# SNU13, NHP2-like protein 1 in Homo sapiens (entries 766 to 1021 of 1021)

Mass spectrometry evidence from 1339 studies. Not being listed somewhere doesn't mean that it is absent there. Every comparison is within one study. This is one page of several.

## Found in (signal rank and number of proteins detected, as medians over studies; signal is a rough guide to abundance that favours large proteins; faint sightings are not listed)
  renal proximal tubular epithelial cells (Homo sapiens with BK polyomavirus)  no. 4500 of 7500 (1 study)
  THP-1 macrophages (Homo sapiens with Vaccinia virus)  no. 5000 of 7200 (1 study)

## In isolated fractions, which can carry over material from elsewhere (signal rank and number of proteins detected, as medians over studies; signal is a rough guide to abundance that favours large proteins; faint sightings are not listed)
  HEK293F cells, cytosol  no. 39 of 2900 (1 study)
  HCT116 cells, nucleoli  no. 30 of 970 (1 study)
  HEK293 cells, Sarkosyl-soluble fraction  no. 72 of 3300 (1 study)
  U2OS cells, chromatin  no. 100 of 3600 (2 studies, 88 to 120)
  SU-DHL-5 cells, chromatin  no. 110 of 3400 (1 study)
  coronary artery endothelial cells, nucleus  no. 69 of 1200 (1 study)
  H1299 cells, nuclear inclusions  no. 120 of 3300 (1 study)
  HEK293 cells, chromatin  no. 140 of 4500 (1 study)
  MDA-MB-231 cells, nucleus  no. 140 of 4600 (1 study)
  foreskin fibroblasts, nucleus  no. 150 of 4500 (1 study)
  liver, mitochondria  no. 62 of 480 (1 study)
  HEK293F cells, nucleus  no. 210 of 5100 (1 study)
  IMR-90 cells, insoluble fraction  no. 250 of 7300 (1 study)
  iPSC-derived cardiac fibroblast matrix, decellularized extracellular matrix  no. 230 of 5700 (1 study)
  U2OS cells, microtubule-enriched residue  no. 180 of 2800 (1 study)
  IMR-90 cells, soluble fraction  no. 330 of 7100 (1 study)
  KBM-7 cells, chromatin  no. 220 of 3200 (1 study)
  pancreatic cancer cell lines, nucleus  no. 210 of 2800 (1 study)
  U2OS cells, nucleus  no. 200 of 2300 (2 studies)
  HAP1 cells, nucleus  no. 220 of 2400 (1 study)
  HEK293F cells, sucrose cushion pellet  no. 200 of 2000 (1 study)
  NCI-H358 tumoroids, extracellular matrix extract  no. 240 of 2500 (1 study)
  naive pluripotent stem cells, chromatin  no. 370 of 5600 (1 study)
  16HBE14o- cells, microvesicles  no. 330 of 3800 (1 study)
  A549 cells, nucleus  no. 210 of 1500 (1 study)
  myeloma plasma cells, cell surface  no. 250 of 2000 (1 study)
  brain microvascular endothelial cells, extracellular vesicles  no. 330 of 2900 (1 study)
  pancreatic cancer cells, culture medium  no. 220 of 1300 (1 study)
  neuroblastoma tumoroids, culture medium  no. 220 of 1200 (1 study)
  pancreatic cancer stem cells, culture medium  no. 250 of 1400 (1 study)
  kidney organoids, extracellular matrix  no. 410 of 3500 (1 study)
  HEK293F cells, microsomes  no. 410 of 3500 (1 study)
  HCT116 cells, nucleus  no. 370 of 2700 (3 studies, 160 to 670)
  Huh7 cells, polysomes (Homo sapiens with Poliovirus)  no. 230 of 990 (1 study)
  HL-60 cells, nucleus  no. 300 of 1600 (2 studies, 230 to 370)
  NCCIT cells, membranes  no. 450 of 3400 (1 study)
  RPE1 cells, chromatin  no. 530 of 4600 (1 study)
  MIA PaCa-2 cells, culture medium  no. 400 of 2600 (2 studies, 370 to 440)
  Huh7 cells, polysomes (Homo sapiens with Dengue virus)  no. 240 of 880 (1 study)
  Huh7 cells, polysomes (Homo sapiens with Zika virus)  no. 270 of 960 (1 study)
  Huh7 cells, polysomes  no. 280 of 990 (1 study)
  BLaER1 cells, chromatin  no. 630 of 4800 (1 study)
  HCT116 cells, cytoplasm  no. 520 of 3200 (1 study)
  REH cells, nucleus  no. 350 of 1400 (1 study)
  HEK293 cells, nucleoplasm  no. 570 of 3700 (2 studies, 180 to 960)
  Kelly cells, plasma membrane  no. 570 of 3400 (1 study)
  HEK293 cells, nucleus  no. 360 of 1200 (1 study)
  K562 cells, lysosomal insoluble fraction  no. 630 of 3600 (1 study)
  kidney organoids, cellular fraction  no. 690 of 4100 (1 study)
  NGP cells, plasma membrane  no. 810 of 5500 (1 study)
  AMO-1 cells, cell surface  no. 630 of 3300 (2 studies, 550 to 720)
  HEK293 cells, exported nanoparticle-condensate complexes  no. 560 of 2500 (1 study)
  engineered vascular tissue, ECM-enriched extract (guanidine)  no. 990 of 7800 (1 study)
  PANC-1 cells, culture medium  no. 600 of 2800 (1 study)
  SK-N-BE(2)-C cells, plasma membrane  no. 800 of 4900 (1 study)
  IMR-5 cells, plasma membrane  no. 780 of 4500 (1 study)
  aorta, heparin cation exchange peak  no. 510 of 1900 (1 study)
  SW480 cells, culture medium  no. 850 of 5100 (1 study)
  COLO 205 cells, culture medium  no. 580 of 2200 (1 study)
  SK-N-AS cells, plasma membrane  no. 830 of 4400 (1 study)
  LS1034 cells, culture medium  no. 950 of 5700 (1 study)
  MIA PaCa-2 cells, membranes  no. 610 of 2300 (1 study)
  engineered vascular tissue, soluble extract  no. 1200 of 8100 (1 study)
  NCI-H358 cells in decellularized lung scaffold, extracellular matrix extract (Homo sapiens with Rattus norvegicus)  no. 740 of 3000 (1 study)
  RPE1 cells, DNA-protein cross-links  no. 640 of 2200 (1 study)
  MM.1S cells, cell surface  no. 750 of 2900 (1 study)
  glioblastoma cells, mitochondria-associated membranes  no. 1200 of 7500 (1 study)
  neuroblastoma xenograft, plasma membrane  no. 940 of 4500 (1 study)
  16HBE14o- cells, microvesicles (Homo sapiens with Mycobacteroides abscessus)  no. 950 of 4500 (1 study)
  NLF cells, plasma membrane  no. 940 of 4300 (1 study)
  HEK293 cells, cytosol  no. 860 of 3500 (1 study)
  HEK293T cells, REEP5-positive ER membrane vesicles  no. 880 of 3700 (1 study)
  SH-SY5Y cells, plasma membrane  no. 1000 of 4600 (1 study)
  KE-37 cells, centrosomes  no. 860 of 3000 (1 study)
  virions (Zaire ebolavirus with Homo sapiens)  no. 960 of 3300 (1 study)
  HEK293 cells, mitochondria  no. 1500 of 7000 (2 studies, 1100 to 1900)
  NBL-S cells, plasma membrane  no. 1200 of 4800 (1 study)
  MDA-MB-231 cells, cytosol  no. 1200 of 4200 (1 study)
  Jurkat cells, extracellular vesicles  no. 1300 of 4600 (1 study)
  HEK293 cells, soluble fraction  no. 1300 of 4300 (1 study)
  HEK293F cells, cytoplasm  no. 1500 of 5700 (1 study)
  HEK293T cells, microsomes  no. 1600 of 6400 (1 study)
  K562 cells, NP-40-soluble fraction  no. 1600 of 5400 (1 study)

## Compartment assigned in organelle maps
  nucleus  U2OS cells, NCI-H1568 cells, NCI-H2009 cells, NCI-H727 cells, Flp-In 293 cells, MRC-5 cells, SGBS preadipocytes, iNeurons

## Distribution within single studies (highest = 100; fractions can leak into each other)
  HT-29 cells 100, induced pluripotent stem cells 80, RKO cells 53
  embryoid bodies 100, embryonic stem cells 94, foreskin fibroblasts 56
  BV-173 cells cell surface 100, RS4;11 cells cell surface 86, SUP-B15 cells cell surface 71, SEM cells cell surface 61, down to KOPN-8 cells cell surface 24
  Kasumi-1 cells 100, SD-1 cells 99, PLB-985 cells 99, HEL92.1.7 cells 96, down to Mono-Mac-6 cells 44
  KARPAS-45 cells 100, PF-382 cells 39, Jurkat cells 34, MOLT-4 cells 20, down to BE-13 cells 5
  SU.86.86 cells 100, KYSE-270 cells 83, COR-L24 cells 50, TT cells 48
  2102Ep cells 100, embryonic stem cells 88, foreskin fibroblasts 39
  fractions of trophectoderm stem cells: whole 100, nanovesicles 11
  stromal vascular fraction 100, white adipose tissue 55, adipocytes 28
  HCT116 cells 100, U2OS cells 79, HEK293T cells 54, RPE1 cells 52
  SK-MEL-2 cells 100, K562 cells 82, Jurkat cells 64, SK-MEL-147 cells 61, down to MCF7 cells 37
  SW1990 cells 100, Panc 10.05 cells 99, HPAC cells 64, MIA PaCa-2 cells 57, down to AsPC-1 cells 38
  gastric tumor tissue immune cells 100, gastric tumor tissue 71, gastric tumor stroma 41
  fractions of neural stem cells: nucleus 100, cytosol 36, whole 34
  MCF10A cells 100, BT-549 cells 77, MDA-MB-231 cells 48
  fractions of HEK293T cells: REEP5-positive ER membrane vesicles 100, microsomes 58, whole 31
  fractions of MDA-MB-231 cells: blebbisomes 100, small extracellular vesicles 76, large extracellular vesicles 58, motile vesicles 24

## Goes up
  PeS-9 (4 µM, 48 h) vs DMSO vehicle [human 22Rv1 prostate cancer cells]: 1.5× (n=3)
  vemurafenib (24 h) vs untreated [human A375 melanoma cells]: 1.5× (n=3)
  SARS-CoV-2 infection vs mock [primary human brain astrocytes cultured from healthy cortical tissue]: 1.4× (n=3)
  HIV-1 and SARS-CoV-2 co-infection vs mock [primary human brain astrocytes cultured from healthy cortical tissue]: 1.8× (n=3)
  triple-negative breast tumor vs matched adjacent non-tumor tissue [surgically resected breast tissue from patients with triple-negative breast cancer]: 1.9× (n=9)
  interferon gamma (600 ng/ml, 48 h) vs DMSO vehicle control [colorectal cancer patient-derived organoid cells expanded in culture]: 1.4× (n=3)
  Barrett's esophagus vs normal esophagus [esophageal biopsies from humans]: 1.8× (n=5)
  STIL vs FOXJ1-negative epithelium [laser-microdissected epithelial cells from human fallopian tube lesions and high-grade serous carcinoma]: 1.7× (n=8)
  invasive carcinoma vs FOXJ1-negative epithelium [laser-microdissected epithelial cells from human fallopian tube lesions and high-grade serous carcinoma]: 1.8× (n=6)
  V8 protease (24 h) vs vehicle control [culture medium of human HaCaT keratinocytes]: 2.1× (n=5)
  Barth syndrome vs non-failing donors [left ventricular heart tissue of humans]: 1.5× (n=13)
  MRPS31 knockout vs wild type [human HEK293 cells]: 1.6× (n=4)
  middle-dose deoxynivalenol vs DMSO vehicle [differentiated human HepaRG hepatocyte-like cells]: 1.5× (n=4)
  narciclasine (24 h) vs DMSO [human HMC3 microglial cells]: 1.9× (n=3)
  Torin2 (24 h) vs DMSO [human HMC3 microglial cells]: 1.6× (n=3)
  MERS-CoV infection (24 h) vs mock [human Huh7 hepatoma cells]: 1.4× (n=3)
  poliovirus (4 h) vs mock [polysomes isolated from human Huh7 cells]: 2.2× (n=3)
  day 7 vs day 0 of differentiation [human imBMEP-A immortalized bone marrow erythroid progenitor cells]: 2× (n=8)
  Inflachromene (5 days) vs untreated [proliferative early-passage human IMR90 lung fibroblasts]: 1.6× (n=3)
  FAM134A/B/C triple knockout vs wild type [day-12 induced neurons derived from human H9 embryonic stem cells]: 1.3× (n=3)
  FAM134A/B/C, TEX264 and CCPG1 quintuple knockout vs wild type [day-12 induced neurons derived from human H9 embryonic stem cells]: 1.7× (n=3)
  ATG12 knockout vs wild type [day-12 induced neurons derived from human H9 embryonic stem cells]: 1.6× (n=3)
  iPSC 201B7 vs parental dermal fibroblasts [human induced pluripotent stem cells 201B7 vs human dermal fibroblasts HDF1388 in culture]: 1.8× (n=3)
  JC polyomavirus infection (day 21) vs mock infection [small extracellular vesicles from the supernatant of human iPSC-derived astrocytes]: 2.7× (n=4)
  JC polyomavirus infection (day 28) vs mock infection [small extracellular vesicles from the supernatant of human iPSC-derived astrocytes]: 3.5× (n=4)
  day 7 of differentiation vs day 0 iPSCs [human Ff-I01 iPSCs differentiated into hepatocyte-like cells in 2D culture]: 1.8× (n=3)
  RUNX1 depletion vs control [RNA-crosslinked protein interphase (OOPS) from human KU812 cells]: 1.6× (n=3)
  lymphocyte-rich hepatocellular carcinoma vs adjacent normal tissue [formalin-fixed paraffin-embedded liver tissue from patients with hepatocellular carcinoma]: 1.6× (n=13)
  formalin-fixed paraffin-embedded vs fresh frozen preservation [WHO grade I meningioma tumour tissue from patients]: 1.9× (n=8)
  JPH203 vs untreated [human MIA PaCa-2 pancreatic cancer cells]: 1.3× (n=3)
  doxycycline-induced CDS2 knockout vs DMSO vehicle [human OMM2.5 uveal melanoma cells expressing Cas9 with a doxycycline-inducible CDS2 sgRNA]: 1.4× (n=3)
  pancreatoblastoma vs normal [formalin-fixed paraffin-embedded pancreas tissue from people]: 1.9× (n=9)
  pancreatoblastoma vs acinar cell carcinoma [formalin-fixed paraffin-embedded pancreas tissue from people]: 1.6× (n=10)
  synovial sarcoma vs undifferentiated pleomorphic sarcoma [formalin-fixed paraffin-embedded soft tissue sarcoma tumours from patients]: 1.8× (n=8)
  periprosthetic joint infection vs non-infectious arthroplasty failure [sonicate fluid from arthroplasty components removed at revision surgery from people]: 1.6× (n=24)
  oxaliplatin vs untreated, both with OGT knockdown [human SW620 colorectal cancer cells]: 1.7× (n=3)
  early-onset Alzheimer's disease vs age-matched cognitively unimpaired younger controls [post-mortem middle temporal lobe grey matter from human donors]: 1.5× (n=11)
  H2O2 (60 min) vs untreated [chromatin fraction of human U2OS cells]: 4.5× (n=4)
  TNF plus Smac mimetic plus IDN-6556 (7 h) vs untreated [culture supernatant of human U937 cells]: 3.1× (n=4)

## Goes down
  EBV infection (4 days) vs uninfected [primary B cells isolated from human peripheral blood and cultured]: 1.4× (n=3)
  EBV infection (7 days) vs uninfected [primary B cells isolated from human peripheral blood and cultured]: 1.5× (n=3)
  EBV infection (14 days) vs uninfected [primary B cells isolated from human peripheral blood and cultured]: 1.6× (n=3)
  EBV infection (28 days) vs uninfected [primary B cells isolated from human peripheral blood and cultured]: 1.8× (n=3)
  day 43 vs day 0 of differentiation [human cerebral organoids derived from stem cells]: 1.3× (n=4)
  day 70 vs day 0 of differentiation [human cerebral organoids derived from stem cells]: 1.5× (n=4)
  day 120 vs day 0 of differentiation [human cerebral organoids derived from stem cells]: 1.6× (n=4)
  cortical organoids (IDMA medium) vs undifferentiated iPSCs [10-week cortical organoids differentiated from human induced pluripotent stem cells vs human induced pluripotent stem cells (UCLiOO017-A-1 line)]: 1.6× (n=3)
  cortical organoids (BrainPhys medium) vs undifferentiated iPSCs [10-week cortical organoids differentiated from human induced pluripotent stem cells vs human induced pluripotent stem cells (UCLiOO017-A-1 line)]: 2.8× (n=3)
  STM METTL3 inhibitor vs DMSO [cultured human cells]: 1.5× (n=4)
  gefitinib-resistant HCC827/GR vs parental HCC827 [human HCC827 lung adenocarcinoma cells]: 2× (n=3)
  TSPAN2 overexpression vs CD63 overexpression [extracellular vesicles from human HEK-293T cells]: 2.1× (n=3)
  14 days on 2D polystyrene vs day 0 [CD34-positive hematopoietic stem cells from mobilized peripheral blood of healthy donors, expanded in vitro]: 1.6× (n=4)
  14 days on 3D PDMS scaffolds vs day 0 [CD34-positive hematopoietic stem cells from mobilized peripheral blood of healthy donors, expanded in vitro]: 1.6× (n=4)
  day 12 of hepatogenic differentiation vs day 0 undifferentiated [human induced pluripotent stem cells undergoing hepatogenic differentiation]: 2.1× (n=4)
  day 12 of HC3X differentiation vs day 0 undifferentiated [human induced pluripotent stem cells undergoing hepatogenic differentiation]: 2.3× (n=4)
  day 20 of HC3X differentiation vs day 0 undifferentiated [human induced pluripotent stem cells undergoing hepatogenic differentiation]: 2.8× (n=4)
  Ngn2-induced neurons (18 days) vs hiPSCs [human hiPSC-derived Ngn2-induced neurons vs human hiPSCs]: 2.8× (n=2)
  day 1 vs day 0 of neuronal differentiation [H9 human embryonic stem cells differentiating into induced neurons by NGN2 induction]: 2× (n=2)
  day 2 vs day 0 of neuronal differentiation [H9 human embryonic stem cells differentiating into induced neurons by NGN2 induction]: 2.2× (n=2)
  day 4 vs day 0 of neuronal differentiation [H9 human embryonic stem cells differentiating into induced neurons by NGN2 induction]: 1.8× (n=2)
  day 6 vs day 0 of neuronal differentiation [H9 human embryonic stem cells differentiating into induced neurons by NGN2 induction]: 1.7× (n=2); this study has 3 more such comparisons
  day 15 vs day 9 of differentiation [human iPSC-derived NGN2-induced glial-free excitatory neurons (igNeurons) differentiated from iPSCs]: 1.7× (n=3)
  day 40 neurons vs undifferentiated iPSCs [human iPSC-derived NGN2-induced glial-free excitatory neurons (igNeurons) differentiated from iPSCs]: 3.2× (n=3)
  day 14 of neuronal induction vs undifferentiated iPSCs [human iPSC-derived cells carrying doxycycline-inducible NGN2, cultured feeder-free]: 1.5× (n=3)
  iPSC-derived endothelial cells (day 21) vs undifferentiated iPSCs [human iPSC-derived endothelial cells vs human induced pluripotent stem cells]: 2.6× (n=3)
  day 17 of differentiation vs day 0 [human induced pluripotent stem cells differentiated into keratinocytes in culture]: 1.6× (n=5)
  day 21 of differentiation vs day 0 iPSCs [human Ff-I01 iPSCs differentiated into hepatocyte-like cells in 2D culture]: 1.4× (n=3)
  MYLIP knockdown vs non-targeting control [lysosomes isolated by Lyso-IP from human K562 CRISPRi cells (total lysosomal extract)]: 1.4× (n=3)
  ATP6V1E1 knockdown vs non-targeting control [lysosomes isolated by Lyso-IP from human K562 CRISPRi cells (total lysosomal extract)]: 2× (n=3)
  differentiation day 4 (96 h) vs proliferating myoblasts (day -1) [immortalized human KM155C25 skeletal muscle satellite cells]: 1.6× (n=3)
  M1 macrophages vs monocytes [monocyte-derived myeloid cells from healthy human blood donors vs monocytes from healthy human blood donors]: 1.6× (n=3)
  palbociclib (7 days) vs DMSO, in serum-containing medium [human MDA-MB-231 breast cancer cells]: 1.6× (n=2)
  palbociclib (7 days) vs DMSO, serum-free medium for the last 24 h [human MDA-MB-231 breast cancer cells]: 1.5× (n=3)
  MDA-MB-231 triple-negative breast cancer cells vs non-tumorigenic MCF-10A cells [human MDA-MB-231 breast cancer cells vs human MCF-10A breast epithelial cells]: 2.1× (n=9)
  3D neurosphere culture vs 2D monolayer culture [iPSC-derived neural stem cells from human donors]: 1.4× (n=5)
  5 uM brequinar (24 h) vs DMSO [human PaTu-8902 pancreatic cancer cells]: 1.6× (n=3)
  PC3 prostate cancer cells vs benign RWPE-1 cells, both in MEM [human PC3 prostate cancer cells vs human RWPE-1 benign prostate epithelial cells]: 1.7× (n=3)
  day 3 vs day 0 of neuronal induction, 2D culture [human ReNcell neural stem cells differentiated into neurons]: 1.4× (n=2)
  day 8 vs day 0 of neuronal induction, 2D culture [human ReNcell neural stem cells differentiated into neurons]: 1.6× (n=2)
  day 18 vs day 0 of neuronal induction, 3D culture [human ReNcell neural stem cells differentiated into neurons]: 1.4× (n=2)
  palbociclib alone (enlarged) vs palbociclib plus Torin1 for 6 days [human RPE1 cells arrested in G1 with palbociclib]: 1.4× (n=3)
  reconditioning with whole blood vs decellularized [tissue-engineered human veins]: 1.7× (n=15)

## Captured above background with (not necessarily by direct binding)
  PHB2-BirA*-Flag pull-down vs BirA*-Flag alone [streptavidin pull-downs from human cultured cells expressing BirA*-Flag fusions]: 3.6× (n=3)
  UTP4-GFP pull-down vs control [anti-GFP pull-downs from human HCT116 cells]: 9.1× (n=3)
  RPS3A-GFP pull-down vs untagged control [anti-GFP pull-downs from human HCT116 cells]: 3.6× (n=3)
  PES1-GFP pull-down vs untagged control [anti-GFP pull-downs from human HCT116 cells]: 6.8× (n=5)
  GTPBP4-GFP pull-down vs untagged control [GFP-trap pull-downs from human HCT116 cells]: 3.7× (n=3)
  RPN11-tag pull-down vs untagged wild-type control, both crosslinked [streptavidin pull-downs from human HCT116 cells]: 3.9× (n=2)
  RPN11-biotin pull-down vs untagged wild-type control, not crosslinked [streptavidin pull-downs from human HCT116 cells]: 6.2× (n=2)
  PTBP1 decoy oligonucleotide pull-down vs scrambled oligonucleotide pull-down [biotinylated RNA oligonucleotide pull-downs from nuclear extract of human HEK293 cells]: 2.2× (n=3)
  AMP-Rlig1 pull-down vs bead control, unstressed cells [pull-downs with recombinant AMP-Rlig1 from lysates of human HEK293 Rlig1-knockout cells vs pull-downs with beads alone from lysates of human HEK293 Rlig1-knockout cells]: 6.6× (n=3)
  K57A-Rlig1 pull-down vs bead control, unstressed cells [pull-downs with recombinant K57A-Rlig1 from lysates of human HEK293 Rlig1-knockout cells vs pull-downs with beads alone from lysates of human HEK293 Rlig1-knockout cells]: 5.5× (n=3)
  AMP-Rlig1 pull-down vs bead control, menadione-treated cells [pull-downs with recombinant AMP-Rlig1 from lysates of human HEK293 Rlig1-knockout cells vs pull-downs with beads alone from lysates of human HEK293 Rlig1-knockout cells]: 8× (n=3)
  K57A-Rlig1 pull-down vs bead control, menadione-treated cells [pull-downs with recombinant K57A-Rlig1 from lysates of human HEK293 Rlig1-knockout cells vs pull-downs with beads alone from lysates of human HEK293 Rlig1-knockout cells]: 6.8× (n=3)
  BmTyr with Cu labeling vs untransfected [human HEK293T cells, nucleus proximity-labeling samples]: quantified only in BmTyr Cu (n=3)
  wild-type eGFP-FUS co-IP vs FLAG-eGFP control co-IP [anti-GFP co-IPs from human HEK293T cells expressing eGFP-tagged proteins]: quantified only in WT FUS (n=3)
  P525L eGFP-FUS co-IP vs FLAG-eGFP control co-IP [anti-GFP co-IPs from human HEK293T cells expressing eGFP-tagged proteins]: quantified only in P525L FUS (n=3)
  H1.2 pull-down vs beads only [Strep-tag pull-downs from human HEK293T cell lysate with recombinant H1.2 bait vs Strep-tag pull-downs from human HEK293T cell lysate with no bait protein]: 5.2× (n=3)
  EGFP-RBM10 pull-down vs EGFP alone, both untreated [anti-GFP pull-downs from human HEK293T cells expressing EGFP-RBM10 vs anti-GFP pull-downs from human HEK293T cells expressing EGFP]: 2.7× (n=3)
  G4PID pull-down vs miniTurbo alone [streptavidin pull-downs from human HEK293T cells expressing miniTurbo]: 20× (n=3)
  CEP70 CC1-2 fragment pull-down vs RAF1 control pull-down [anti-FLAG pull-downs from human HEK293T cells transfected with N-terminal Strep-Flag-tagged constructs]: 3.2× (n=6)
  single-stranded DNA oligomer 035 pull-down vs beads only [lysates of interferon-treated, differentiated HBV-replicating HepG2H1.3 cells, pulled down with streptavidin beads]: 2.2× (n=4)
  GFP-USP7 pull-down vs GFP alone [anti-GFP pull-downs from human K562 cells]: quantified only in GFP-USP7 (n=3)
  ERα-Flag BAR without doxycycline vs with doxycycline (ERα-Flag silenced) [anti-Flag BAR pull-downs from human MCF7-Tet-Off cells with inducible ERα-Flag]: 4.3× (n=3)
  TRIM24 pull-down vs IgG [RIME pull-downs from human MCF-7 cells]: quantified only in MCF-7 TRIM24 (n=4)
  CXXC1 pull-down vs IgG control [anti-IgG, anti-CXXC1 and anti-SETD1 immunoprecipitations from human multiple myeloma cells]: 3.2× (n=4)
  EVI1 IP vs IgG IP, in 4x PLASS control cells [anti-EVI1 immunoprecipitates from nuclear lysates of human MUTZ3 cells vs IgG control immunoprecipitates from nuclear lysates of human MUTZ3 cells]: quantified only in EVI1 IP PLASS (n=3)
  EVI1 IP vs IgG IP, in 4x PLDLS cells [anti-EVI1 immunoprecipitates from nuclear lysates of human MUTZ3 cells vs IgG control immunoprecipitates from nuclear lysates of human MUTZ3 cells]: quantified only in EVI1 IP PLDLS (n=3)
  Ac4GalNAz-labelled pull-down vs vehicle (DMSO) pull-down [streptavidin pull-downs of newly synthesized extracellular matrix proteins from human NCI-H358 lung carcinoma cell tumoroids]: quantified only in tumoroid Ac4GalNAz (n=4)
  anti-phospho-STAT3 (Y705) pull-down vs IgG control pull-down, scrambled siRNA [pull-downs from human primary CD4+ T cells differentiated in culture into Th17 cells]: quantified only in Scrambled pSTAT3 (n=4)
  anti-GFI1 pull-down vs IgG control [anti-GFI1 or IgG pull-downs from human THP-1 cells]: quantified only in THP-1 GFI1 (n=3)
  RPA70 pull-down vs IgG control [anti-RPA70 immunoprecipitates from FACS-sorted G1-phase human U-2 OS FUCCI cells vs anti-IgG control immunoprecipitates from FACS-sorted G1-phase human U-2 OS FUCCI cells]: 3.7× (n=4)

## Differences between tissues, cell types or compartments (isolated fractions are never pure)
  embryonal carcinoma cells vs foreskin fibroblasts [Homo sapiens]: 2.5× higher (n=3)
  primary adipocytes vs stromal vascular fraction [Homo sapiens]: 3.6× lower (n=7)
  heparin cation exchange peak vs protein extract [guanidine-HCl extracts of thoracic aortic aneurysm tissue from patients]: 10× higher (n=4)
  immune-enriched vs tumor-enriched cellular neighborhood [archival FFPE triple-negative breast cancer tissue, laser-microdissected cellular neighborhoods]: 1.9× lower (n=4)
  nucleus vs cytosol, resting cells [Homo sapiens CD4+ T cells]: 7.2× higher (n=3)
  isolated cerebral vessels vs bulk cortical tissue [cortical brain tissue of healthy adult humans]: 11× higher (n=4)
  nucleus vs cytoplasm in mock-infected cells [Homo sapiens cultured cells]: 44× higher (n=4)
  cultured fibroblasts vs cultured keratinocytes [Homo sapiens]: 1.5× lower (n=5)
  embryonic stem cells vs foreskin fibroblasts [Homo sapiens]: 2.2× higher (n=3)
  FOXJ1-positive vs FOXJ1-negative epithelium [laser-microdissected epithelial cells from human fallopian tube lesions and high-grade serous carcinoma]: 2.1× lower (n=25)
  fibroblasts vs iPSCs [Homo sapiens]: 1.3× lower (n=3)
  foreskin fibroblasts vs H9 embryonic stem cells [Homo sapiens]: 1.4× lower (n=3)
  foreskin fibroblasts vs HS980 embryonic stem cells [Homo sapiens]: 1.7× lower (n=3)
  nuclear vs cytoplasmic fraction, mock-infected [Homo sapiens foreskin fibroblasts]: 41× higher (n=3)
  tumor cell regions vs cancer-associated fibroblast regions [Homo sapiens]: 1.6× higher (n=3)
  HCT116 vs HCT15 cells, both with BSA vehicle [Homo sapiens]: 1.5× higher (n=6)
  nuclear fraction vs cytoplasmic fraction [Homo sapiens HEK293F cells]: 11× higher (n=4)
  microsomes vs cell lysate [human HEK293T cells expressing cleavable epitope-tagged REEP5]: 1.8× higher (n=3)
  HepG2 cells vs PH5CH hepatocytes [Homo sapiens]: 1.6× higher (n=3)
  HUVECs vs iPSCs [Homo sapiens]: 2.4× lower (n=3)
  neurites vs somata, wild-type ZNF804A [Homo sapiens iPSC-derived cortical neurons]: 2.3× lower (n=5)
  CD44-negative GLAST-negative oligodendrocyte-like cells vs CD44-positive GLAST-positive astrocyte-like cells [sorted cells of the IDH1-mutant astrocytoma-derived line LGG275 after growth factor withdrawal]: 1.7× higher (n=3)
  blood vessels vs alveoli [laser-microdissected formalin-fixed paraffin-embedded lung sections from people with idiopathic pulmonary fibrosis]: 7.4× higher (n=3)
  MoVes vs small EVs [extracellular vesicles from human MDA-MB-231 breast cancer cells]: 2.6× lower (n=3)
  monocytes vs CD8+ T cells [Homo sapiens]: 2.8× lower (n=4)
  nucleus vs whole cell input [human neural stem cells]: 2.8× higher (n=4)
  nucleus vs cytosol [human neural stem cells]: 2.8× higher (n=4)
  stroma vs tumor epithelium [Homo sapiens]: 2× lower (n=15)
  PC3 vs 22RV1 cells, both vehicle controls in full medium [Homo sapiens]: 1.7× lower (n=2)
  RKO cells vs iPSCs [Homo sapiens]: 1.4× lower (n=3)
  SCC-25 cells vs HSC-6 cells [Homo sapiens]: 1.5× lower (n=3)
  subacromial bursa vs supraspinatus tendon [Homo sapiens]: 1.4× higher (n=7)
  small extracellular vesicles vs cell lysate [human SW480 colorectal cancer cells]: quantified only in SW480 lysate (n=3)
  small membrane-bound remnants vs cell lysate [human SW480 colorectal cancer cells]: 2.3× lower (n=3)
  small membrane-bound remnants vs cell lysate [human SW620 colorectal cancer cells]: quantified only in SW620 lysate (n=3)
  extruded nanovesicles vs whole cell lysate [Homo sapiens trophectoderm stem cells]: 7× lower (n=5)
  extracellular vesicles vs whole cell lysate [Homo sapiens trophectoderm stem cells]: 2.2× lower (n=6)
  whole adipose tissue vs stromal vascular fraction [Homo sapiens]: 1.7× lower (n=7)

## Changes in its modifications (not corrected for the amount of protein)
  K21 acetylation (P55769): HDAC3 knockout with catalytically inactive HDAC3 vs wild type [human HAP1 cells]: 1.4× higher (n=3)
  S122 phosphorylation (P55769): MRTX1257 (24 h) vs DMSO [human MIA PaCa-2 pancreatic cancer cells]: 1.4× higher (n=4)
  S122 phosphorylation (P55769): kinase-dead DYRK1A(K188R)-SFB vs wild-type DYRK1A-SFB overexpression [human RPE-1 retinal pigment epithelial cells]: 1.6× lower (n=4)